GSTL1 (Glutathione S-transferase L1), Arabidopsis thaliana

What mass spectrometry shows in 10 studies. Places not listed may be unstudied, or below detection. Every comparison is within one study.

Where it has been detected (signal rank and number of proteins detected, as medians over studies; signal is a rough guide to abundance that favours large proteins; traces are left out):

whole plant	rank 2800 of 10000 (1 study)
root	rank 2800 of 6200 (4 studies, 1900 to 3500)
seedling	rank 3500 of 6100 (3 studies, 3500 to 4100)

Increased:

leaves of mature rosette of Arabidopsis thaliana | ciaf1-1 mutant vs wild type Col-0 | 1.8-fold (n=2)
Arabidopsis thaliana Col-0 plants | nitrogen starvation vs control with nitrogen | 2.4-fold (n=4)
Arabidopsis thaliana plants | nitrogen starvation vs control with nitrogen, in atg5 knockout | 2.3-fold (n=4)
Arabidopsis thaliana plants | nitrogen starvation vs control with nitrogen, in atg7 knockout | 3.4-fold (n=4)